MECR Enoyl-[acyl-carrier-protein] reductase, mitochondrial in Bos taurus

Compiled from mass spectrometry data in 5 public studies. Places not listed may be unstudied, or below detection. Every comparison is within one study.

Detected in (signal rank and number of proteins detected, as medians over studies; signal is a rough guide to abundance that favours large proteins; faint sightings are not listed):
* kidney	no. 1100 of 5200 (1 study)
* sperm	no. 840 of 2100 (2 studies, 750 to 930)
* granulosa cells	no. 1500 of 4100 (1 study)

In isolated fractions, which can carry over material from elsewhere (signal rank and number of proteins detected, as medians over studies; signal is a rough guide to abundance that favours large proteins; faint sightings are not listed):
* heart, mitochondria	no. 410 of 3500 (1 study)